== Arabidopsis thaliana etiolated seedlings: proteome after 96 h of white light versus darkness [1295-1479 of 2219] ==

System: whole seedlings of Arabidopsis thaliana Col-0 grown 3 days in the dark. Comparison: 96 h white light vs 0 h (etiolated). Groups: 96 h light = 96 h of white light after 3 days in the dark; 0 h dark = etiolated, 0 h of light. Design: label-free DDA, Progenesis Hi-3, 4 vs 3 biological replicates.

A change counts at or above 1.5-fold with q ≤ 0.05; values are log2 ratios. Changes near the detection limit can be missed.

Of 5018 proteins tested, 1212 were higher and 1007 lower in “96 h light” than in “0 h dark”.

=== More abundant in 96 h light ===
RNA-binding protein CP31B, chloroplastic (CP31B): +1.7, 4/4 agree; Uncharacterized protein At1g72480 (At1g72480): +1.7, 4/4 agree; Glycine cleavage system H protein 3, mitochondrial (GDH3): +1.7, 4/4 agree; At2g44230/F4I1.4 (At2g44230): +1.7, 4/4 agree; Haloacid dehalogenase-like hydrolase (HAD) superfamily protein (At3g10970): +1.7, 4/4 agree; 2-Cys peroxiredoxin BAS1, chloroplastic (BAS1): +1.7, 4/4 agree; Outer envelope pore protein 37, chloroplastic (OEP37): +1.7, 4/4 agree; Ubiquitin C-terminal hydrolase 13 (UBP13): +1.7, 4/4 agree; Ubiquitin C-terminal hydrolase 12 (UBP12): +1.7, 4/4 agree; Glutathione S-transferase L3 (GSTL3): +1.7, 4/4 agree; UDP-sulfoquinovose synthase, chloroplastic (SQD1): +1.7, 4/4 agree; AT2G35830 protein (At2g35830): +1.7, 4/4 agree; Protoporphyrinogen oxidase 1, chloroplastic (PPOX1): +1.7, 4/4 agree; 1,4-dihydroxy-2-naphthoyl-CoA synthase, peroxisomal (MENB): +1.7, 4/4 agree; Probable pterin-4-alpha-carbinolamine dehydratase, chloroplastic (ATP1): +1.7, 4/4 agree; AT3G52230.1: +1.7, 4/4 agree; Small ribosomal subunit protein bS20c (RPS20): +1.7, 4/4 agree; LOW PSII ACCUMULATION-like protein (At4g28740): +1.7, 4/4 agree; Germin-like protein subfamily 3 member 3 (GER3): +1.7, 4/4 agree; Phosphoglucan phosphatase DSP4, chloroplastic (DSP4): +1.7, 4/4 agree; Glutamate synthase 1 [NADH], chloroplastic (GLT1): +1.7, 4/4 agree; Glutamyl-tRNA reductase-binding protein, chloroplastic (GLUTRBP): +1.7, 4/4 agree; Thioredoxin-like protein CITRX, chloroplastic (CITRX): +1.7, 4/4 agree; Superoxide dismutase [Fe] 1, chloroplastic (FSD1): +1.7, 4/4 agree; DNA-directed RNA polymerase subunit beta' (rpoC1): +1.6, 4/4 agree.
2-Cys peroxiredoxin BAS1-like, chloroplastic (At5g06290): +1.6, 4/4 agree; AIG2-like protein C (AIG2LC): +1.6, 4/4 agree; Calcium-binding protein CP1 (CP1): +1.6, 4/4 agree; AT5G08540.1: +1.6, 4/4 agree; Probable zinc metalloprotease EGY1, chloroplastic (EGY1): +1.6, 4/4 agree; Malonate--CoA ligase (AAE13): +1.6, 4/4 agree; ABC transporter B family member 28 (ABCB28): +1.6, 4/4 agree; Chalcone--flavanone isomerase 1 (CHI1): +1.6, 4/4 agree; chitinase (At1g56680): +1.6, 4/4 agree; Serine protease SPPA, chloroplastic (SPPA): +1.6, 4/4 agree; Large ribosomal subunit protein bL31c (RPL31): +1.6, 4/4 agree; Zinc-finger homeodomain protein 1 (ZHD1): +1.6, 4/4 agree; Large ribosomal subunit protein uL1c (RPL1): +1.6, 4/4 agree; 2-isopropylmalate synthase 2, chloroplastic (IPMS2): +1.6, 4/4 agree; ATP-dependent Clp protease proteolytic subunit 5, chloroplastic (CLPP5): +1.6, 4/4 agree; Riboflavin synthase (At2g20690): +1.6, 4/4 agree; Alpha-glucan phosphorylase 2, cytosolic (PHS2): +1.6, 4/4 agree; Membrane-associated protein VIPP1, chloroplastic (VIPP1): +1.6, 4/4 agree; Leucine-rich repeat (LRR) family protein (At1g33600): +1.6, 4/4 agree; At2g21530 (At2g21530): +1.6, 4/4 agree; Phosphoglycerate mutase-like protein 1 (At5g64460): +1.6, 4/4 agree; Peptide chain release factor PrfB1, chloroplastic (PRFB1): +1.6, 4/4 agree; (thale cress) hypothetical protein (At2g36835): +1.6, 4/4 agree; Uncharacterized protein At5g48480 (At5g48480): +1.6, 4/4 agree; Magnesium-protoporphyrin IX monomethyl ester [oxidative] cyclase, chloroplastic (CRD1): +1.6, 4/4 agree.
Peptide methionine sulfoxide reductase B1, chloroplastic (MSRB1): +1.6, 4/4 agree; Calmodulin-like protein 10 (CML10): +1.6, 4/4 agree; Peptidyl-prolyl cis-trans isomerase FKBP16-1, chloroplastic (FKBP16-1): +1.6, 4/4 agree; Uncharacterized protein At3g49140 (At3g49140): +1.6, 4/4 agree; Uncharacterized protein (At4g16180): +1.6, 4/4 agree; Protein TAB2 homolog, chloroplastic (ATAB2): +1.6, 4/4 agree; Uncharacterized protein (At1g33810): +1.6, 4/4 agree; Senescence-associated protein AAF, chloroplastic (AAF): +1.6, 4/4 agree; Peptidyl-prolyl cis-trans isomerase FKBP13, chloroplastic (FKBP13): +1.6, 4/4 agree; acid phosphatase (At3g44620): +1.6, 4/4 agree; At2g44210/F4I1.2 (At2g44210): +1.6, 4/4 agree; Superoxide dismutase [Fe] 2, chloroplastic (FSD2): +1.6, 4/4 agree; Thylakoid lumenal 17.4 kDa protein, chloroplastic (TL17): +1.6, 4/4 agree; Anthranilate synthase beta subunit 1, chloroplastic (ASB1): +1.6, 4/4 agree; Translocase of chloroplast 159, chloroplastic (TOC159): +1.6, 4/4 agree; Peptidyl-prolyl cis-trans isomerase CYP20-3, chloroplastic (CYP20-3): +1.6, 4/4 agree; Acyl carrier protein 4, chloroplastic (ACP4): +1.6, 4/4 agree; Protein NCA1 (NCA1): +1.5, 4/4 agree; Carbamoyl phosphate synthase small chain, chloroplastic (CARA): +1.5, 4/4 agree; MLP-like protein 43 (MLP43): +1.5, 4/4 agree; NifU-like protein 1, chloroplastic (NIFU1): +1.5, 4/4 agree; Phospholipid hydroperoxide glutathione peroxidase 1, chloroplastic (GPX1): +1.5, 4/4 agree; ABC transporter G family member 32 (ABCG32): +1.5, 4/4 agree; 16 kDa phloem protein 1 (PP16-1): +1.5, 4/4 agree; Glutamate--tRNA ligase, chloroplastic/mitochondrial (OVA3): +1.5, 4/4 agree.
Protein LPA3 (LPA3): +1.5, 4/4 agree; Chaperone protein ClpB3, chloroplastic (CLPB3): +1.5, 4/4 agree; Glutathione synthetase, chloroplastic (GSH2): +1.5, 4/4 agree; Ferritin-4, chloroplastic (FER4): +1.5, 4/4 agree; Elongation factor P (EF-P) family protein (At3g08740): +1.5, 4/4 agree; Uncharacterized protein At4g03200 (At4g03200): +1.5, 4/4 agree; Glucose-6-phosphate 1-dehydrogenase 1, chloroplastic (G6PD1): +1.5, 4/4 agree; Chorismate mutase 1, chloroplastic (CM1): +1.5, 4/4 agree; Phosphoenolpyruvate carboxylase 2 (PPC2): +1.5, 4/4 agree; Pheophorbide a oxygenase, chloroplastic (PAO): +1.5, 4/4 agree; Small ribosomal subunit protein eS25y (RPS25B): +1.5, 4/4 agree; Protein IN CHLOROPLAST ATPASE BIOGENESIS, chloroplastic (PAB): +1.5, 4/4 agree; Ornithine transcarbamylase, chloroplastic (OTC): +1.5, 4/4 agree; Inner membrane protein ALBINO3, chloroplastic (ALB3): +1.5, 4/4 agree; UDP-glycosyltransferase 71B1 (UGT71B1): +1.5, 4/4 agree; Phosphoglucan, water dikinase, chloroplastic (GWD3): +1.5, 4/4 agree; Long chain acyl-CoA synthetase 9, chloroplastic (LACS9): +1.5, 4/4 agree.

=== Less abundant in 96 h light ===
Jacalin-related lectin 34 (JAL34): -1.0, 4/4 agree; 5'-methylthioadenosine nucleosidase (MTN1): -1.0, 4/4 agree; Protein MANNAN SYNTHESIS-RELATED 2 (MSR2): -1.0, 4/4 agree; (thale cress) hypothetical protein (At1g14930): -1.0, 4/4 agree; Isocitrate dehydrogenase [NAD] regulatory subunit 1, mitochondrial (IDH1): -1.0, 4/4 agree; Probable cytochrome c oxidase subunit 5C-1 (At2g47380/At3g62400): -1.0, 4/4 agree; Small ribosomal subunit protein uS9m (RPS9M): -1.0, 4/4 agree; 26S proteasome non-ATPase regulatory subunit 13 homolog B (RPN9B): -1.0, 4/4 agree; UDP-glucose 6-dehydrogenase 2 (UGD2): -1.0, 4/4 agree; (thale cress) hypothetical protein (At2g31725): -1.0, 4/4 agree; GDSL esterase/lipase At5g45670 (At5g45670): -1.0, 4/4 agree; Thiol protease aleurain-like (At3g45310): -1.0, 4/4 agree; Pentatricopeptide repeat-containing protein At5g46580, chloroplastic (At5g46580): -1.0, 4/4 agree; 10 kDa chaperonin, mitochondrial (CPN10): -1.0, 4/4 agree; Cysteine proteinase inhibitor 6 (CYS6): -1.0, 4/4 agree; Eukaryotic translation initiation factor 4G (EIF4G): -1.0, 4/4 agree; Small ribosomal subunit protein eS21y (RPS21C): -1.0, 4/4 agree; Uncharacterized protein (At1g15230): -1.0, 4/4 agree; Ubiquinone biosynthesis O-methyltransferase, mitochondrial (COQ3): -1.0, 4/4 agree; Beta-galactosidase 10 (BGAL10): -1.0, 4/4 agree; Alcohol dehydrogenase class-P (ADH1): -1.0, 4/4 agree; Peptidyl-prolyl cis-trans isomerase FKBP15-1 (FKBP15-1): -1.0, 4/4 agree; ERAD-associated E3 ubiquitin-protein ligase component HRD3A (HRD3A/HRD3B): -1.0, 4/4 agree; Ras-related protein RABA1f (RABA1F): -1.0, 4/4 agree; Plant intracellular Ras-group-related LRR protein 9 (PIRL9): -1.0, 4/4 agree; Ras-related protein RABC2a (RABC2A): -1.0, 4/4 agree.
Elongation factor 1-beta 1 (At5g12110): -1.0, 4/4 agree; UspA domain-containing protein (At1g11360): -1.0, 4/4 agree; Protein EXORDIUM-like 4 (EXL4): -1.0, 4/4 agree; Glutamate decarboxylase 1 (GAD1/GAD4/GAD3): -1.0, 4/4 agree; BEACH domain-containing protein C2 (BCHC2): -1.0, 4/4 agree; Beta-ureidopropionase (PYD3): -1.0, 4/4 agree; Cysteine desulfurase, mitochondrial (NIFS1): -1.0, 4/4 agree; Small ribosomal subunit protein mS79 (rPPR3b) (At3g13160): -1.0, 4/4 agree; Cytochrome b5 isoform B (CYTB5-B): -1.0, 4/4 agree; Probable pectinesterase/pectinesterase inhibitor 51 (PME51): -1.0, 4/4 agree; Peroxisomal acyl-coenzyme A oxidase 1 (ACX1): -1.0, 4/4 agree; Nuclear pore complex protein NUP214 (NUP214): -1.0, 4/4 agree; Alpha-mannosidase 2 (GMII): -1.0, 4/4 agree; Phragmoplastin DRP1A (DRP1A): -1.0, 4/4 agree; Long chain acyl-CoA synthetase 6, peroxisomal (LACS6): -1.0, 4/4 agree; Protein BONZAI 2 (BON2): -1.0, 4/4 agree; MA3 DOMAIN-CONTAINING TRANSLATION REGULATORY FACTOR 1 (MRF1): -1.0, 4/4 agree; Rhomboid-like protein 15 (RBL15): -1.0, 4/4 agree; Plasma membrane-associated cation-binding protein 2 (PCAP2): -1.0, 4/4 agree; Vacuolar protein sorting-associated protein 35A (VPS35A): -1.0, 4/4 agree; BSD domain-containing protein (At5g65910): -1.0, 4/4 agree; Polyadenylate-binding protein RBP47B (RBP47B): -1.0, 4/4 agree; Acyl-CoA-binding domain-containing protein (At5g04420): -1.0, 4/4 agree; Uncharacterized protein At4g31340 (At4g31340): -1.0, 4/4 agree; Calreticulin-2 (CRT2): -1.0, 4/4 agree; Inactive GDSL esterase/lipase-like protein 25 (MVP1): -1.0, 4/4 agree.
Plant intracellular Ras-group-related LRR protein 4 (PIRL4): -0.9, 4/4 agree; Ras-related protein RABE1e (RABE1E): -0.9, 4/4 agree; NPL4-like protein 1 (At3g63000): -0.9, 4/4 agree; Receptor-like protein 51 (RLP51): -0.9, 4/4 agree; Glycine-rich RNA-binding protein 2, mitochondrial (RBG2): -0.9, 4/4 agree; AT5G57460 protein (At5g57460): -0.9, 4/4 agree; Cysteine protease XCP2 (XCP2): -0.9, 4/4 agree; Probable dihydroneopterin aldolase 3 (FOLB3): -0.9, 4/4 agree; Putative transferase At4g12130, mitochondrial (At4g12130): -0.9, 4/4 agree; (thale cress) hypothetical protein (At2g21620): -0.9, 4/4 agree; Heparanase-like protein 1 (At5g07830): -0.9, 4/4 agree; Alpha-galactosidase 2 (AGAL2): -0.9, 4/4 agree; Aquaporin PIP2-3 (PIP2-3): -0.9, 4/4 agree; Endoglucanase 10 (At1g75680/At1g19940): -0.9, 4/4 agree; Proton pump-interactor 1 (PPI1): -0.9, 4/4 agree; Transcription elongation factor SPT6 homolog (SPT6): -0.9, 4/4 agree; HSR201 like protein (At4g15390): -0.9, 4/4 agree; Xanthine dehydrogenase 1 (XDH1/XDH2): -0.9, 4/4 agree; Probable cysteine protease RD21B (RD21B): -0.9, 4/4 agree; Protein transport protein SEC24 A (SEC24A): -0.9, 4/4 agree; Small COPII coat GTPase SAR1A (SAR1A): -0.9, 4/4 agree; Small COPII coat GTPase SAR1B (SAR1B): -0.9, 4/4 agree; BZIP domain-containing protein (At1g06070): -0.9, 4/4 agree; Protein BLISTER (BLI): -0.9, 4/4 agree; Universal stress protein PHOS32 (PHOS32): -0.9, 4/4 agree; Isocitrate dehydrogenase [NAD] catalytic subunit 5, mitochondrial (IDH5): -0.9, 4/4 agree.
26S proteasome regulatory subunit 6A homolog A (RPT5A/RPT5B): -0.9, 4/4 agree; Probable inactive receptor kinase At5g16590 (At5g16590): -0.9, 4/4 agree; Early nodulin-like protein 19 (ENODL19): -0.9, 4/4 agree; Phosphoacetylglucosamine mutase (DRT101): -0.9, 4/4 agree; Cytosolic enolase 3 (ENO3): -0.9, 4/4 agree; Glycerol-3-phosphate dehydrogenase SDP6, mitochondrial (SDP6): -0.9, 4/4 agree; Probable 3-beta-hydroxysteroid-Delta(8),Delta(7)-isomerase (At1g20050): -0.9, 4/4 agree; NAD(P)-linked oxidoreductase superfamily protein (At2g21260): -0.9, 4/4 agree; Peroxidase 44 (PER44): -0.9, 4/4 agree; Transmembrane protein (At3g07460): -0.9, 4/4 agree; AP-1 complex subunit gamma-2 (At1g60070): -0.9, 4/4 agree; Vacuolar protein sorting-associated protein 26B (VPS26B): -0.9, 4/4 agree; MD-2-related lipid-recognition domain-containing protein (At5g23830): -0.9, 4/4 agree; DNA damage-repair/toleration protein DRT102 (DRT102): -0.9, 4/4 agree; Uncharacterized protein At2g27730, mitochondrial (At2g27730): -0.9, 4/4 agree.